Title: POP7 – Ribonuclease P protein subunit p20, Sus scrofa

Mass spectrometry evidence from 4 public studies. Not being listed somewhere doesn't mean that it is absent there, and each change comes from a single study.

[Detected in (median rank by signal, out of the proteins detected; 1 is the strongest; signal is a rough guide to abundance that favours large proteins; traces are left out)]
  pancreatic ductal organoids | no. 3000 of 8300 (1 study)
  pancreas | no. 2900 of 6500 (2 studies, 2800 to 3100)
  pituitary gland | no. 3000 of 6400 (1 study)